purC (Phosphoribosylaminoimidazole-succinocarboxamide synthase), Bacillus subtilis

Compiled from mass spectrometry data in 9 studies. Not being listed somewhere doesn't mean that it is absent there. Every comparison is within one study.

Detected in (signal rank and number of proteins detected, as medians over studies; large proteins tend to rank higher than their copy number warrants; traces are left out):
  pellicle biofilm — #180 of 2500 (1 study)
  cultured cells — #620 of 1600 (6 studies, 230 to 990)
  spores — #1200 of 1800 (1 study)

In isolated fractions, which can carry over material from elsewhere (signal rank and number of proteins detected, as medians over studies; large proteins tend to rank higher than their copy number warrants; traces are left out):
  cultured cells, cytosol — #120 of 1100 (1 study)

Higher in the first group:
  Bacillus subtilis 168 cells grown in LB; transition phase vs late exponential phase, wild type: 1.7x (n=4)
  Bacillus subtilis 168 cells grown in LB; transition phase vs late exponential phase, ymcA deletion: quantified only in ΔymcA transition (n=4)
  Bacillus subtilis 168 cells grown in LB; transition phase vs late exponential phase, (p)ppGpp0 ymcA double mutant: 1.8x (n=4)

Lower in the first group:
  Bacillus subtilis 168 cells grown in LB; ymcA deletion vs wild type, late exponential phase: quantified only in WT late exp. (n=4)
  Bacillus subtilis 168 cells grown in LB; ymcA deletion vs (p)ppGpp0 parent, late exponential phase: 4.3x (n=4)
  pellicle biofilm of Bacillus subtilis NCIB 3610; 32 h vs 8 h of biofilm growth: 2.9x (n=3)